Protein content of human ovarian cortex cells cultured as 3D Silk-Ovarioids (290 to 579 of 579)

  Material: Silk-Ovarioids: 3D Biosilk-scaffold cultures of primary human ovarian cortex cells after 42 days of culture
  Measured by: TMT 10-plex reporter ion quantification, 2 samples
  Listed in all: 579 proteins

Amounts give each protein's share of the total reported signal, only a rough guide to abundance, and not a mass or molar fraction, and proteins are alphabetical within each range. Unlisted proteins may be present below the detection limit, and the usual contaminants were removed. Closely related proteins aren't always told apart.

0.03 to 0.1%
Actin-related protein 2 (ACTR2); Alcohol dehydrogenase class-3 (ADH5); A-kinase anchor protein 12 (AKAP12); Aminopeptidase N (ANPEP); Annexin A7 (ANXA7); AP-2 complex subunit beta (AP2B1); Coatomer subunit delta (ARCN1); Rho GTPase-activating protein 1 (ARHGAP1); Actin-related protein 2/3 complex subunit 5 (ARPC5); Arylsulfatase B (ARSB).
ATP synthase F(1) complex subunit delta, mitochondrial (ATP5F1D); ATP synthase peripheral stalk subunit F6, mitochondrial (ATP5PF); Bone morphogenetic protein 1 (BMP1); Complement component 1 Q subcomponent-binding protein, mitochondrial (C1QBP); Calcium/calmodulin-dependent protein kinase type II subunit delta (CAMK2D); Calpain small subunit 1 (CAPNS1); Caprin-1 (CAPRIN1); Calpastatin (CAST); Caveolin-1 (CAV1); Chromobox protein homolog 3 (CBX3).
T-complex protein 1 subunit zeta (CCT6A); CD44 antigen (CD44); Cell migration-inducing and hyaluronan-binding protein (CEMIP); Cofilin-2 (CFL2); Cold-inducible RNA-binding protein (CIRBP); Chloride intracellular channel protein 1 (CLIC1); Calponin-2 (CNN2); Coactosin-like protein (COTL1); Cytochrome c oxidase subunit 4 isoform 1, mitochondrial (COX4I1); Cytochrome c oxidase subunit 5B, mitochondrial (COX5B).
Copine-3 (CPNE3); Cartilage-associated protein (CRTAP); Alpha-crystallin B chain (CRYAB); Cathepsin Z (CTSZ); Cytochrome c (CYCS); Acyl-CoA-binding protein (DBI); Drebrin (DBN1); Drebrin-like protein (DBNL); Dolichyl-diphosphooligosaccharide--protein glycosyltransferase 48 kDa subunit (DDOST); Desmin (DES).
Dipeptidyl peptidase 4 (DPP4); Cytoplasmic dynein 1 heavy chain 1 (DYNC1H1); Elongation factor 1-beta (EEF1B2); Elongation factor 1-gamma (EEF1G); Eukaryotic translation initiation factor 4B (EIF4B); Eukaryotic translation initiation factor 5A-1 (EIF5A); Protein enabled homolog (ENAH); Band 4.1-like protein 2 (EPB41L2); Endoplasmic reticulum resident protein 44 (ERP44); Fibulin-5 (FBLN5).
Four and a half LIM domains protein 3 (FHL3); Filamin-B (FLNB); Glycine--tRNA ligase (GARS1); Lysosomal acid glucosylceramidase (GBA1); Guanine nucleotide-binding protein G(I)/G(S)/G(T) subunit beta-2 (GNB2); Glutathione S-transferase omega-1 (GSTO1); Histone H2A.Z (H2AZ1); Histone H2B type 1-J (H2BC11); Hepatoma-derived growth factor (HDGF); Adenosine 5'-monophosphoramidase HINT1 (HINT1).
HLA class I histocompatibility antigen, B alpha chain (HLA-B); High mobility group protein HMG-I/HMG-Y (HMGA1); Heterogeneous nuclear ribonucleoprotein F (HNRNPF); Heterogeneous nuclear ribonucleoprotein H (HNRNPH1); Heterogeneous nuclear ribonucleoprotein H3 (HNRNPH3); Heat shock protein beta-6 (HSPB6); Insulin-like growth factor-binding protein 2 (IGFBP2); Inhibitor of nuclear factor kappa-B kinase-interacting protein (IKBIP); MICOS complex subunit MIC60 (IMMT); Integrin alpha-V (ITGAV).
Integral membrane protein 2B (ITM2B); Laminin subunit beta-1 (LAMB1); L-lactate dehydrogenase B chain (LDHB); LIM domain and actin-binding protein 1 (LIMA1); LIM and senescent cell antigen-like-containing domain protein 1 (LIMS1); Lamin-B1 (LMNB1); LIM domain only protein 7 (LMO7); Leiomodin-1 (LMOD1); Malate dehydrogenase, cytoplasmic (MDH1); 72 kDa type IV collagenase (MMP2).
C-type mannose receptor 2 (MRC2); Myosin regulatory light polypeptide 9 (MYL9); Unconventional myosin-Ic (MYO1C); Nascent polypeptide-associated complex subunit alpha, muscle-specific form (NACA); Nexilin (NEXN); Nidogen-1 (NID1); Nicotinamide N-methyltransferase (NNMT); 5'-nucleotidase (NT5E); Parkinson disease protein 7 (PARK7); Alpha-parvin (PARVA).
PRKC apoptosis WT1 regulator protein (PAWR); Poly(rC)-binding protein 1 (PCBP1); Programmed cell death 6-interacting protein (PDCD6IP); Astrocytic phosphoprotein PEA-15 (PEA15); Phosphoglycerate mutase 1 (PGAM1); Phosphoglucomutase-1 (PGM1); D-3-phosphoglycerate dehydrogenase (PHGDH); Procollagen-lysine,2-oxoglutarate 5-dioxygenase 2 (PLOD2); Phospholipid transfer protein (PLTP); Palmitoyl-protein thioesterase 1 (PPT1).
Peroxiredoxin-4 (PRDX4); Peroxiredoxin-5, mitochondrial (PRDX5); Peroxiredoxin-6 (PRDX6); Proteasome subunit alpha type-4 (PSMA4); Proteasome subunit alpha type-5 (PSMA5); Proteasome subunit alpha type-6 (PSMA6); Proteasome subunit alpha type-7 (PSMA7); Parathymosin (PTMS); Ras-related protein Rab-7a (RAB7A); Ankycorbin (RAI14).
Ras-related protein Rap-1b (RAP1B); Rho-related GTP-binding protein RhoC (RHOC); Ribonuclease inhibitor (RNH1); Large ribosomal subunit protein uL1 (RPL10A); Large ribosomal subunit protein eL18 (RPL18); Large ribosomal subunit protein eL21 (RPL21); Large ribosomal subunit protein eL22 (RPL22); Large ribosomal subunit protein uL24 (RPL26); Large ribosomal subunit protein eL30 (RPL30); Large ribosomal subunit protein eL33 (RPL35A).
Large ribosomal subunit protein eL42 (RPL36A); Large ribosomal subunit protein eL38 (RPL38); Large ribosomal subunit protein uL4 (RPL4); Large ribosomal subunit protein uL18 (RPL5); Large ribosomal subunit protein eL6 (RPL6); Large ribosomal subunit protein uL10 (RPLP0); Small ribosomal subunit protein eS10 (RPS10); Small ribosomal subunit protein eS12 (RPS12); Small ribosomal subunit protein uS15 (RPS13); Small ribosomal subunit protein eS24 (RPS24).
Ribosomal protein eS27-like (RPS27L); Small ribosomal subunit protein eS28 (RPS28); Small ribosomal subunit protein uS3 (RPS3); Small ribosomal subunit protein eS1 (RPS3A); Small ribosomal subunit protein eS4, X isoform (RPS4X); Small ribosomal subunit protein eS6 (RPS6); Small ribosomal subunit protein eS8 (RPS8); Small ribosomal subunit protein uS4 (RPS9); Reticulon-4 (RTN4); RNA transcription, translation and transport factor protein (RTRAF).
45 kDa calcium-binding protein (SDF4); Vesicle-trafficking protein SEC22b (SEC22B); Septin-9 (SEPTIN9); S-phase kinase-associated protein 1 (SKP1); Small nuclear ribonucleoprotein-associated proteins B and B' (SNRPB); Small nuclear ribonucleoprotein Sm D2 (SNRPD2); Small nuclear ribonucleoprotein E (SNRPE); Sorting nexin-3 (SNX3); Superoxide dismutase [Mn], mitochondrial (SOD2); Lupus La protein (SSB).
Single-stranded DNA-binding protein, mitochondrial (SSBP1); Translocon-associated protein subunit alpha (SSR1); Synaptopodin-2 (SYNPO2); Transaldolase (TALDO1); T-complex protein 1 subunit alpha (TCP1); Tubulointerstitial nephritis antigen-like (TINAGL1); Transmembrane emp24 domain-containing protein 10 (TMED10); Tumor protein D54 (TPD52L2); Tropomyosin alpha-3 chain (TPM3); Tripeptidyl-peptidase 1 (TPP1).
Transformer-2 protein homolog beta (TRA2B); Transcription intermediary factor 1-beta (TRIM28); Tubulin beta-4B chain (TUBB4B); Elongation factor Tu, mitochondrial (TUFM); Ubiquitin-associated protein 2-like (UBAP2L); Synaptic vesicle membrane protein VAT-1 homolog (VAT1); Non-selective voltage-gated ion channel VDAC2 (VDAC2); Vacuolar protein sorting-associated protein 29 (VPS29); X-ray repair cross-complementing protein 6 (XRCC6); Y-box-binding protein 1 (YBX1).

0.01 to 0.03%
Alpha-actinin-3 (ACTN3); Actin-related protein 3 (ACTR3); Adenylate kinase isoenzyme 1 (AK1); THO complex subunit 4 (ALYREF); ADP-ribosylation factor 4 (ARF4); Actin-related protein 2/3 complex subunit 1B (ARPC1B); Actin-related protein 2/3 complex subunit 2 (ARPC2); Arylsulfatase A (ARSA); ATP synthase peripheral stalk subunit d, mitochondrial (ATP5PD); V-type proton ATPase catalytic subunit A (ATP6V1A); BAG family molecular chaperone regulator 2 (BAG2); BAG family molecular chaperone regulator 3 (BAG3); B-cell receptor-associated protein 31 (BCAP31); Uncharacterized protein C1orf198 (C1orf198); Complement C1r subcomponent (C1R); Complement C1s subcomponent (C1S); F-actin-capping protein subunit alpha-1 (CAPZA1); F-actin-capping protein subunit alpha-2 (CAPZA2); Caveolae-associated protein 2 (CAVIN2); T-complex protein 1 subunit gamma (CCT3); CD9 antigen (CD9); Chloride intracellular channel protein 4 (CLIC4); Protein canopy homolog 2 (CNPY2); Collagen alpha-1(V) chain (COL5A1); Coatomer subunit beta (COPB1).
Carboxypeptidase Q (CPQ); NADH-cytochrome b5 reductase 3 (CYB5R3); Decorin (DCN); Probable ATP-dependent RNA helicase DDX17 (DDX17); Spliceosome RNA helicase DDX39B (DDX39B); DnaJ homolog subfamily B member 11 (DNAJB11); EGF-like repeat and discoidin I-like domain-containing protein 3 (EDIL3); Early endosome antigen 1 (EEA1); Eukaryotic translation initiation factor 4 gamma 1 (EIF4G1); Endoglin (ENG); Electron transfer flavoprotein subunit alpha, mitochondrial (ETFA); Ezrin (EZR); Peptidyl-prolyl cis-trans isomerase FKBP1A (FKBP1A); Peptidyl-prolyl cis-trans isomerase FKBP3 (FKBP3); Peptidyl-prolyl cis-trans isomerase FKBP7 (FKBP7); Fascin (FSCN1); Glucose-6-phosphate 1-dehydrogenase (G6PD); Rab GDP dissociation inhibitor beta (GDI2); Histone H1.3 (H1-3); Histone H3-7 (H3-7); Trifunctional enzyme subunit alpha, mitochondrial (HADHA); Heterogeneous nuclear ribonucleoprotein A0 (HNRNPA0); Heterogeneous nuclear ribonucleoprotein A/B (HNRNPAB); Heterogeneous nuclear ribonucleoprotein D-like (HNRNPDL); Heat shock 70 kDa protein 4 (HSPA4).
Interleukin enhancer-binding factor 3 (ILF3); Far upstream element-binding protein 2 (KHSRP); Keratin, type I cytoskeletal 18 (KRT18); Kinectin (KTN1); Laminin subunit alpha-4 (LAMA4); Vesicular integral-membrane protein VIP36 (LMAN2); Protein-lysine 6-oxidase (LOX); Lysyl oxidase homolog 2 (LOXL2); Lipoma-preferred partner (LPP); Beta-mannosidase (MANBA); Microtubule-associated protein 1B (MAP1B); Cell surface glycoprotein MUC18 (MCAM); Myosin phosphatase Rho-interacting protein (MPRIP); Asparagine--tRNA ligase, cytoplasmic (NARS1); NPC intracellular cholesterol transporter 1 (NPC1); PALM2-AKAP2 fusion protein (PALM2AKAP2); Poly(rC)-binding protein 2 (PCBP2); Prenylcysteine oxidase 1 (PCYOX1); Prohibitin 1 (PHB1); Procollagen-lysine,2-oxoglutarate 5-dioxygenase 1 (PLOD1); Peptidyl-prolyl cis-trans isomerase C (PPIC); Protein phosphatase 1 regulatory subunit 12A (PPP1R12A); Lysosomal Pro-X carboxypeptidase (PRCP); Phosphoserine aminotransferase (PSAT1); PC4 and SFRS1-interacting protein (PSIP1).
Proteasome subunit beta type-1 (PSMB1); Prostacyclin synthase (PTGIS); Glycogen phosphorylase, brain form (PYGB); Ras-related protein Rab-11B (RAB11B); RNA-binding protein Raly (RALY); GTP-binding nuclear protein Ran (RAN); Large ribosomal subunit protein eL14 (RPL14); Large ribosomal subunit protein uL14 (RPL23); Large ribosomal subunit protein eL24 (RPL24); Large ribosomal subunit protein eL31 (RPL31); Large ribosomal subunit protein uL29 (RPL35); Large ribosomal subunit protein uL2 (RPL8); Ras suppressor protein 1 (RSU1); Secretogranin-2 (SCG2); Sterol carrier protein 2 (SCP2); Syntenin-1 (SDCBP); Selenoprotein M (SELENOM); ADP/ATP translocase 3 (SLC25A6); Staphylococcal nuclease domain-containing protein 1 (SND1); Sorbin and SH3 domain-containing protein 2 (SORBS2); Osteopontin (SPP1); Syntaxin-7 (STX7); Transforming growth factor beta-1-induced transcript 1 protein (TGFB1I1); Lamina-associated polypeptide 2, isoform alpha (TMPO); Tubulin alpha-1A chain (TUBA1A).
Twinfilin-2 (TWF2); UDP-glucose 6-dehydrogenase (UGDH); 14-3-3 protein eta (YWHAH); 14-3-3 protein theta (YWHAQ).

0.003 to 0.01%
Annexin A11 (ANXA11); AP-2 complex subunit alpha-1 (AP2A1); Actin-related protein 2/3 complex subunit 4 (ARPC4); Basigin (BSG); Coatomer subunit beta' (COPB2); Tissue alpha-L-fucosidase (FUCA1); 1,4-alpha-glucan-branching enzyme (GBE1); Core histone macro-H2A.1 (MACROH2A1); 26S proteasome non-ATPase regulatory subunit 2 (PSMD2); Ras-related protein Rab-10 (RAB10).
Scaffold attachment factor B1 (SAFB); Protein transport protein Sec23A (SEC23A); Transmembrane emp24 domain-containing protein 7 (TMED7); Transmembrane emp24 domain-containing protein 9 (TMED9); Thioredoxin domain-containing protein 12 (TXNDC12); Tryptophan--tRNA ligase, cytoplasmic (WARS1).